## TGGT1_275980 – coenzyme q (ubiquinone) biosynthesis protein coq4 protein, Toxoplasma gondii

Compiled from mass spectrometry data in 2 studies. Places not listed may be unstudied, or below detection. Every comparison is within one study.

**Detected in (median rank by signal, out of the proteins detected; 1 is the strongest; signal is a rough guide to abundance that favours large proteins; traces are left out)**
- tachyzoites; #3600 of 5300 (1 study)

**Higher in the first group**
- 1% oxygen vs 21% oxygen, in parasites with wild-type TgPRO [Toxoplasma gondii tachyzoites (RH dKU80 background) complemented with TgPRO, grown in human fibroblasts and isolated]: 1.8× (n=3)
- 1% oxygen vs 21% oxygen, in parasites with RNA-binding-deficient TgPRO mutant [Toxoplasma gondii tachyzoites (RH dKU80 background) complemented with TgPRO, grown in human fibroblasts and isolated]: 1.6× (n=3)